**PP_3585 – RND transporter, membrane fusion protein, Pseudomonas putida**

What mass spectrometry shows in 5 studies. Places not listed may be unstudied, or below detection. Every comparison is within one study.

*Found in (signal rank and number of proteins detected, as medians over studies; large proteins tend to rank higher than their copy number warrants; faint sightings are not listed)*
cultured cells — #1000 of 1800 (4 studies, 940 to 1200)

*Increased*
cells of engineered Pseudomonas putida KT2440 strains; evolved strain LSM1 vs parental strain JE3692, both in high sugar mixture medium: 2× (n=4)
Pseudomonas putida KT2440 engineered strain 2595; 48 h vs 8 h in deepwell plates: 3.6× (n=3)